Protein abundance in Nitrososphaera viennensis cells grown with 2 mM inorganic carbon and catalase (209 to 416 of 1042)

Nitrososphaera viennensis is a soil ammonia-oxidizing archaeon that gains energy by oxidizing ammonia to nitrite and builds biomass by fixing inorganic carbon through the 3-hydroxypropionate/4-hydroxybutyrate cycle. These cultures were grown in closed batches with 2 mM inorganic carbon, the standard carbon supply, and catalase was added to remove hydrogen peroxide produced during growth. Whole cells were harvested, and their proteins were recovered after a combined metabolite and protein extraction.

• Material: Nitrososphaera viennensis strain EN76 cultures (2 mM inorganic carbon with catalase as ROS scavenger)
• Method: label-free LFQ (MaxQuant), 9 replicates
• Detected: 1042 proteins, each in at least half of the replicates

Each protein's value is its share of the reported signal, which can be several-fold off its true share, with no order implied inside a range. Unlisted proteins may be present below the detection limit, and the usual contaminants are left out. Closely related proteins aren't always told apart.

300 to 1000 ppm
accB (Acetyl-CoA/ propionyl-CoA carboxylase, carboxyltransferase subunit) [A0A060HG54]; adkA (Adenylate kinase) [A0A060HR20]; apgM (2,3-bisphosphoglycerate-independent phosphoglycerate mutase) [A0A060HI05]; argD1 (Acetylornithine and succinylornithine aminotransferase) [A0A060HL43]; asnB (Putative asparagine synthase) [A0A060HHQ4]; asnS (Asparagine--tRNA ligase) [A0A060HUY8]; aspS1 (Aspartate--tRNA(Asp) ligase) [A0A060HLS2]; cas8a1 (Putative CRISPR-associated protein Cas8a1) [A0A060HUV4]; cdc48-5 (AAA family ATPase, CDC48 subfamily) [A0A060HSK4]; cdc6-1 (ORC1-type DNA replication protein) [A0A060HGN6]; cimA ((R)-citramalate synthase) [A0A060HCK4]; citE (Putative citrate/ citryl-CoA lyase) [A0A060HMJ4]; coaD (Phosphopantetheine adenylyltransferase) [A0A060HFR0]; cysC (Adenylyl-sulfate kinase) [A0A060HMS6]; cysM2 (Cysteine synthase) [A0A060HED8]; dps5 (Putative ferritin, Dps family protein) [A0A060HW00]; dys1 (Deoxyhypusine synthase) [A0A060HMS3]; ecr (Exosome complex RNA-binding protein) [A0A060HLZ5]; eIf-2a (Translation initiation factor 2, subunit alpha) [A0A060HM31]; eIF-2B (Translation initiation factor 2, subunit beta) [A0A060HU69]; eIF-6 (Translation initiation factor 6) [A0A060HTC3]; endA1 (Putative tRNA-splicing endonuclease) [A0A060HLT4]; fabG (3-oxoacyl-(Acyl-carrier-protein) reductase) [A0A060HK75]; fabG1 (3-oxoacyl-(Acyl-carrier-protein) reductase) [A0A060HN26]; fen (Flap endonuclease 1) [A0A060HFX3].
fni (Isopentenyl-diphosphate delta-isomerase) [A0A060HHI3]; glnB (Nitrogen regulatory protein P-II) [A0A060HHF7]; grpE (Protein GrpE) [A0A060HU74]; guaB (Inosine-5-monophosphate dehydrogenase) [A0A060HU17]; hemL1 (Glutamate-1-semialdehyde 2,1-aminomutase) [A0A060HG29]; hisI (Phosphoribosyl-AMP cyclohydrolase) [A0A060HLE3]; hisS (Histidine--tRNA ligase) [A0A060HMQ5]; hsp20-1 (Putative heat-shock protein Hsp20) [A0A060HLM5]; ilvD (Dihydroxy-acid dehydratase) [A0A060HN71]; ilvH (Acetolactate synthase, small subunit) [A0A060HPD7]; lysW (Alpha-aminoadipate carrier protein LysW) [A0A060HFV3]; lysX1 (Alpha-aminoadipate lysW ligase LysX) [A0A060HMP5]; lysX2 (Lysine biosynthesis enzyme) [A0A060HKA9]; mntA (ABC uptake transporter, substrate-binding protein) [A0A060HRB6]; nifU (SUF system FeS cluster assembly protein) [A0A060HJP3]; nnrE (NAD(P)H-hydrate epimerase) [A0A060HGH1]; nuoC (NADH-quinone oxidoreductase subunit C) [A0A060HQG4]; nusA (Probable transcription termination protein NusA) [A0A060HPV4]; NVIE_000010 (Peptidase) [A0A060HLW8]; NVIE_000110 (Nitroreductase-like protein) [A0A060HEY4]; NVIE_000120 (DUF432 domain-containing protein) [A0A060HBN5]; NVIE_000310 (Putative Rhodanese-related sulfurtransferase) [A0A060HBQ7]; NVIE_000360 (4Fe-4S ferredoxin iron-sulfur binding domain protein) [A0A060HBR3]; NVIE_001080 (Putative ketosteroid isomerase-like protein) [A0A060HFZ1]; NVIE_001320 (Phasin domain-containing protein) [A0A060HG24].
NVIE_001950 (Putative sensor protein) [A0A060HFL5]; NVIE_002220 (Beta propeller domain containing protein) [A0A060HML7]; NVIE_002250 (Blue (type 1) copper domain-containing protein) [A0A060HGG2]; NVIE_002310 (Uncharacterized protein) [A0A060HMM3]; NVIE_002410 (Protein SirB1 N-terminal domain-containing protein) [A0A060HMN0]; NVIE_002990 (Uncharacterized protein) [A0A060HFY2]; NVIE_003100 (Uncharacterized protein) [A0A060HCP5]; NVIE_003430 (Putative blue (Type 1) copper domain protein) [A0A060HCS4]; NVIE_003770 (Iron-sulfur cluster carrier protein) [A0A060HCV6]; NVIE_003980 (Uncharacterized protein) [A0A060HLY3]; NVIE_004270 (Uncharacterized protein) [A0A060HN22]; NVIE_004460 (Putative isocitrate lyase /carboxyphosphonoenolpyruvate phosphonomutase) [A0A060HM36]; NVIE_004790 (Uncharacterized protein) [A0A060HH45]; NVIE_004920 (Putative nucleotidyl transferase) [A0A060HN88]; NVIE_004960 (Uncharacterized protein) [A0A060HM89]; NVIE_005140 (Alkyl hydroperoxide reductase/thiol specific antioxidant family protein) [A0A060HH72]; NVIE_005430 (Archaeal coiled-coil protein) [A0A060HNF6]; NVIE_005630 (Uncharacterized protein) [A0A060HGQ4]; NVIE_005810 (Uncharacterized protein) [A0A060HGS9]; NVIE_006170 (Putative GTP binding protein) [A0A060HHK9]; NVIE_006260 (Putative CoA-binding domain protein) [A0A060HHM6]; NVIE_006340 (Putative signal transduction protein with CBS domains) [A0A060HDR3]; NVIE_006960 (Cyclic nucleotide-binding domain-containing protein) [A0A060HE32]; NVIE_007040 (Methyltransferase type 12) [A0A060HHA2]; NVIE_007130 (Putative FMN-binding pyridoxamine 5-phosphate oxidase) [A0A060HP30].
NVIE_007440 (5' nucleotidase, deoxy (Pyrimidine), cytosolic type C protein (NT5C)) [A0A060HI46]; NVIE_007550 (Transcription regulator, TrmB) [A0A060HHE0]; NVIE_007620 (Putative acetyltransferase) [A0A060HN42]; NVIE_007740 (Putative transcriptional regulator, AsnC family) [A0A060HHF4]; NVIE_007780 (Putative PilT domain protein/Type II secretion system protein E) [A0A060HP73]; NVIE_007860 (Uncharacterized protein) [A0A060HI81]; NVIE_008070 (Putative aspartate/glutamate/uridylate kinase) [A0A060HED0]; NVIE_008180 (Putative SirA family protein) [A0A060HIA9]; NVIE_008280 (Putative SNF7 protein) [A0A060HNA5]; NVIE_010520 (Uncharacterized protein) [A0A060HF58]; NVIE_010770 (Uncharacterized protein) [A0A060HF91]; NVIE_010900 (Putative phosphoribosyl transferase) [A0A060HFB3]; NVIE_010920 (Hydroxyacyl-CoA dehydrogenase) [A0A060HP25]; NVIE_011070 (Putative guanosine polyphosphate pyrophosphohydrolase/synthetase) [A0A060HP45]; NVIE_011330 (Putative polyketide cyclase/dehydrase) [A0A060HFH4]; NVIE_012480 (Uncharacterized protein) [A0A060HPL3]; NVIE_012540 (Putiative histidine triad (HIT) protein) [A0A060HQP8]; NVIE_012560 (Putative PAPS reductase) [A0A060HFV9]; NVIE_013080 (DUF218 domain-containing protein) [A0A060HJ41]; NVIE_013430 (Uncharacterized protein) [A0A060HJX4]; NVIE_013460 (Putative iron/lead transporter) [A0A060HJ83]; NVIE_013530 (PEFG-CTERM sorting domain-containing protein) [A0A060HPV9]; NVIE_013660 (Uncharacterized protein) [A0A060HJZ5]; NVIE_013860 (Putative cytidylate kinase) [A0A060HK11]; NVIE_013980 (Putative ATP--cobalamin adenosyltransferase) [A0A060HJE0].
NVIE_014050 (Stomatin-like protein) [A0A060HG84]; NVIE_014310 (Copper resistance protein CopC/CopD) [A0A060HR63]; NVIE_014490 (DUF1428 domain-containing protein) [A0A060HK66]; NVIE_015260 (Putative signal transduction response regulator, receiver domain) [A0A060HRE3]; NVIE_015480 (Glyoxalase/Bleomycin resistance-like N-terminal domain-containing protein) [A0A060HRG7]; NVIE_015510 (Uncharacterized protein) [A0A060HKN1]; NVIE_016160 (Peptide/opine/nickel ABC uptake transporter, substrate-binding protein) [A0A060HK31]; NVIE_016370 (2-hydroxyacid dehydrogenase) [A0A060HH33]; NVIE_016450 (Uncharacterized protein) [A0A060HRW0]; NVIE_016470 (Putative transcriptional regulator, AsnC family) [A0A060HH57]; NVIE_016510 (Putative lysine biosynthesis protein LysW) [A0A060HH68]; NVIE_017160 (4-hydroxybutyryl-CoA dehydratase) [A0A060HL93]; NVIE_017220 (Purine nucleoside phosphorylase) [A0A060HR46]; NVIE_017240 (Uncharacterized protein) [A0A060HKI6]; NVIE_017360 (Putative CPISPR-associated protein) [A0A060HKK0]; NVIE_017400 (Putative FAD/NAD(P)-binding oxidoreductase) [A0A060HS70]; NVIE_017750 (Uncharacterized protein) [A0A060HHG0]; NVIE_017960 (Carbonate dehydratase) [A0A060HSC1]; NVIE_018500 (Putative oxidoreductase, short chain dehydrogenase/reductase family) [A0A060HKU4]; NVIE_018800 (Putative glutamate racemase) [A0A060HRI0]; NVIE_020280 (Putative anaerobic ribonucleoside-triphosphate reductase) [A0A060HM85]; NVIE_020330 (Acetoacetyl-CoA thiolase) [A0A060HM92]; NVIE_020530 (Geranylgeranylglyceryl phosphate synthase) [A0A060HLD8]; NVIE_020560 (Putative molybdopterin biosynthesis protein MoeB) [A0A060HS36]; NVIE_020640 (GRAM domain-containing protein) [A0A060HMD8].
NVIE_020700 (Uncharacterized protein) [A0A060HME5]; NVIE_021810 (Uncharacterized protein) [A0A060HSL5]; NVIE_022320 (Protein translation factor SUI1 homolog) [A0A060HTS4]; NVIE_022490 (Uncharacterized protein) [A0A060HMY1]; NVIE_022590 (Zinc-ribbon domain-containing protein) [A0A060HSS6]; NVIE_022600 (Zinc-ribbon domain-containing protein) [A0A060HTV1]; NVIE_022830 (Putative beta-lactamase domain protein) [A0A060HIZ0]; NVIE_023310 (Uncharacterized protein) [A0A060HJ35]; NVIE_023410 (Roadblock/LAMTOR2 domain-containing protein) [A0A060HN49]; NVIE_023630 (Putative PQQ dependent glucose 1-dehydrogenase) [A0A060HMB7]; NVIE_024000 (Putative thioredoxin (Modular protein)) [A0A060HT50]; NVIE_024190 (Blue (type 1) copper domain-containing protein) [A0A060HJE2]; NVIE_024550 (Dodecin domain-containing protein) [A0A060HJH8]; NVIE_024650 (Acetyl-CoA synthetase (ADP-forming)) [A0A060HJJ1]; NVIE_024700 (RPA-like protein) [A0A060HJJ6]; NVIE_025130 (Putative rhodanese sulfurtransferase) [A0A060HUL3]; NVIE_025600 (Putative tRNA methyltransferase complex GCD14 subunit) [A0A060HNW9]; NVIE_025950 (Uncharacterized protein) [A0A060HTV4]; NVIE_026300 (DUF2024 family protein) [A0A060HK63]; NVIE_026420 (ArnR1-like winged helix-turn-helix domain-containing protein) [A0A060HU34]; NVIE_027190 (Uncharacterized protein) [A0A060HKF5]; NVIE_027290 (Uncharacterized protein) [A0A060HPE4]; NVIE_027440 (Activator of Hsp90 ATPase 1 family protein) [A0A060HUB9]; NVIE_027500 (Putative NADPH-dependent F420 reductase) [A0A060HVF9]; NVIE_027650 (Putative methyltransferase type 11) [A0A060HUD7].
NVIE_027790 (EVE domain-containing protein) [A0A060HUE9]; NVIE_027940 (Uncharacterized protein) [A0A060HUF9]; NVIE_028640 (Methylmalonyl-CoA mutase, small subunit, C-terminus) [A0A060HKU6]; NVIE_029150 (Putative transcriptional regulator, AsnC family) [A0A060HVW9]; NVIE_029220 (Putative transcriptional regulator, AsnC family) [A0A060HPZ5]; NVIE_029480 (2:oxoacid-ferredoxin oxidoreductase, fused alpha and gamma subunit) [A0A060HUY1]; NVIE_029490 (2:oxoacid-ferredoxin oxidoreductase, beta subunit) [A0A060HW13]; NVIE_029580 (Blue (Type 1) copper domain-containing protein) [A0A060HUZ2]; NVIE_029750 (Uncharacterized protein) [A0A060HL58]; NVIE_029940 (Uncharacterized protein) [A0A060HV30]; NVIE_0759 (Putative amidophosphoribosyltransferase) [A0A060HP51]; NVIE_0772 (Uncharacterized protein) [A0A060HI59]; NVIE_1757 (Putative RNA polymerase subunit, Rpc34-like) [A0A060HKH7]; NVIE_2576 (RNA 2,3-cyclic phosphodiesterase) [A0A060HTK6]; NVIE_2925 (ABC transporter, ATP-binding protein) [A0A060HVQ6]; NVIE_3025 (DUF1802 family protein) [A0A060HUZ7]; pckA (Phosphoenolpyruvate carboxykinase (ATP)) [A0A060HP76]; pepA (Probable cytosol aminopeptidase) [A0A060HHF3]; petC (Putative Rieske 2Fe-2S domain cytochrome b6-f complex iron-sulfur subunit) [A0A060HFV1]; pfdA (Prefoldin subunit alpha) [A0A060HV45]; pfdB (Prefoldin subunit beta) [A0A060HM00]; pgk (Phosphoglycerate kinase) [A0A060HG26]; phaE (Putative poly(3-hydroxyalkanoate) synthase component) [A0A060HLN6]; proS (Proline--tRNA ligase) [A0A060HMU1]; psmA2 (Proteasome, subunit alpha) [A0A060HLZ2].
purA (Adenylosuccinate synthetase) [A0A060HL88]; purS (Phosphoribosylformylglycinamidine synthase subunit PurS) [A0A060HHP2]; pyrH (Uridylate kinase) [A0A060HNM3]; ribB (3,4-dihydroxy-2-butanone 4-phosphate synthase) [A0A060HLW2]; ribH (6,7-dimethyl-8-ribityllumazine synthase) [A0A060HIQ7]; ribK (Riboflavin kinase) [A0A060HLP7]; rpiA (Ribose-5-phosphate isomerase) [A0A060HME7]; rpl12p (50S ribosomal protein L12) [A0A060HQZ0]; rpl21e (50S ribosomal protein L21e) [A0A060HKS5]; rpoB (DNA-directed RNA polymerase subunit beta) [A0A060HG39]; rpoF (DNA-directed RNA polymerase, subunit F) [A0A060HPQ3]; rpoH (DNA-directed RNA polymerase subunit H) [A0A060HJY2]; rpoL (Putative DNA-directed RNA polymerase subunit L) [A0A060HNF8]; rpoN (DNA-directed RNA polymerase subunit N) [A0A060HQJ5]; rpoP (DNA-directed RNA polymerase, subunit P) [A0A060HJI9]; rps11p (30S ribosomal protein S11) [A0A060HQE8]; rps26e (30S ribosomal protein S26e) [A0A060HHC6]; rps28e (30S ribosomal protein S28e) [A0A060HNZ5]; rtcB (tRNA-splicing ligase RtcB) [A0A060HJR9]; sat (Sulfate adenylyltransferase) [A0A060HJQ1]; sdhA (Succinate dehydrogenase flavoprotein subunit/fumarate reductase) [A0A060HMQ1]; sdhB (FeS-center protein of succinate dehydrogenase/fumarate reductase) [A0A060HCL0]; sufA (Fe-S cluster assembly protein sufA) [A0A060HQK9]; sufB (FeS cluster assembly protein SufB) [A0A060HPK8]; sufS (Cysteine desulfurase/selenocysteine lyase) [A0A060HFV0].
tal (Probable transaldolase) [A0A060HKM8]; tfe (Transcription factor E) [A0A060HLC0]; thrS (Threonine--tRNA ligase) [A0A060HL75]; tktB (Transketolase, C-terminal subunit) [A0A060HS98]; topoI (DNA topoisomerase IB) [A0A060HQD6]; trpS (Tryptophan--tRNA ligase) [A0A060HF15]; trxA2 (Thioredoxin) [A0A060HW80]; ureE (Putative urease accessory protein UreE) [A0A060HR96].